eif4e3, Eukaryotic translation initiation factor 4E type 3 in Danio rerio

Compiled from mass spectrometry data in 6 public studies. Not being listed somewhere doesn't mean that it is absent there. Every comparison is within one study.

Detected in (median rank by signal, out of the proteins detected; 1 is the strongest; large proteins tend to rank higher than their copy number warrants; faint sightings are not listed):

- embryo; rank 1800 of 3800 (1 study)
- PAC2 cells; rank 2300 of 6400 (1 study)
- liver; rank 2100 of 5200 (1 study)
- ventricle; rank 2500 of 5000 (1 study)
- atrium; rank 3000 of 5300 (1 study)
- larval trunk; rank 3600 of 5700 (1 study)
- larva; rank 4000 of 6000 (1 study)